**Small ribosomal subunit protein eS4 (rps4e), Methanococcus maripaludis**

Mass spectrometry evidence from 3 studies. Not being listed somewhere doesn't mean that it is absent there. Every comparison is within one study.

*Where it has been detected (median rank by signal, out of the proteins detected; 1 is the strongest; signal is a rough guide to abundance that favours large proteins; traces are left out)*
- cultured cells: no. 65 of 730 (3 studies, 47 to 90)
- cultured cells (Methanococcus maripaludis with Desulfovibrio vulgaris): no. 190 of 3000 (1 study)

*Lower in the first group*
- HR2 coculture sample 1000 vs ancestral coculture, in syntrophic coculture of Methanococcus maripaludis and Desulfovibrio vulgaris: 2.1-fold (n=5)